tuba8l4 (Tubulin alpha chain), Danio rerio

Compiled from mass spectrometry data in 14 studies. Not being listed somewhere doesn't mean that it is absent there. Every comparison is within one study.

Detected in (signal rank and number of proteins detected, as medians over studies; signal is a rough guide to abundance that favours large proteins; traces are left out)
endothelial cells	no. 30 of 2000 (1 study)
PAC2 cells	no. 100 of 6400 (1 study)
larva	no. 47 of 1300 (1 study)
larval trunk	no. 120 of 5700 (1 study)
eye	no. 88 of 1700 (2 studies, 18 to 160)
heart	no. 110 of 1200 (1 study)
heart atrium	no. 100 of 830 (1 study)
heart ventricle	no. 120 of 440 (1 study)
telencephalon	no. 280 of 700 (1 study)
medulla oblongata	no. 290 of 580 (1 study)
atrium	no. 930 of 5300 (1 study)
tectum and habenula	no. 410 of 720 (1 study)
ventricle	no. 1100 of 5000 (1 study)

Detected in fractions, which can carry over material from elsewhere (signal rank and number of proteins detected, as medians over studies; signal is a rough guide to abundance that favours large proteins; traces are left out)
brain, myelin	no. 11 of 480 (1 study)
lens, nucleus	no. 150 of 1500 (1 study)
lens, cortex	no. 170 of 1600 (1 study)
skeletal muscle, mitochondria	no. 280 of 1100 (1 study)